**TGFBI Transforming growth factor-beta-induced protein ig-h3 in Canis lupus [F1PW10]**

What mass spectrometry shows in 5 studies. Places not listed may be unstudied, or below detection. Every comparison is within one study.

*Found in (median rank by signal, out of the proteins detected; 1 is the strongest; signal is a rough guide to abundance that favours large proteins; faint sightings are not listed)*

mammary tumor: #180 of 2000 (1 study)
cerebrospinal fluid: #200 of 1000 (1 study)
mammary gland stroma: #87 of 160 (1 study)

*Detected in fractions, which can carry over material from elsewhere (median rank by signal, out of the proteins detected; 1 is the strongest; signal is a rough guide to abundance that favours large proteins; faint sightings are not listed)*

adipose-derived mesenchymal stem cells, culture medium: #110 of 770 (1 study)
cerebrospinal fluid, SEC fraction 5: #140 of 1200 (1 study)
cerebrospinal fluid, SEC fraction 4: #160 of 1100 (1 study)
cerebrospinal fluid, extracellular vesicles: #200 of 1300 (1 study)
cerebrospinal fluid, depleted of abundant proteins: #220 of 1100 (1 study)

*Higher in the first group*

serum of domestic dogs | uncomplicated babesiosis vs healthy | 1.3x (n=18)
serum of domestic dogs | complicated babesiosis vs healthy | 1.6x (n=14)